# Arabidopsis thaliana N-(5'-phosphoribosyl)anthranilate isomerase 1, chloroplastic (PAI1) [Q42440]

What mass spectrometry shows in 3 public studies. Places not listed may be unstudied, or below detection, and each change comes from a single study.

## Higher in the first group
  12-day-old Arabidopsis thaliana seedlings | snap33-1 mutant vs wild type | 1.7x (n=3)
  Arabidopsis thaliana Col-0 plants | carbon starvation vs control with carbon | 1.5x (n=4)
  Arabidopsis thaliana plants | carbon starvation vs control with carbon, in atg5 knockout | 1.6x (n=4)
  Arabidopsis thaliana plants | carbon starvation vs control with carbon, in atg8 nine-gene mutant | 1.8x (n=4)

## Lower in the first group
  axenic Arabidopsis thaliana seedlings grown in vitro for 24 days | chs5 mutant vs Col-0 wild type, both mock-inoculated | 2.9x (n=3)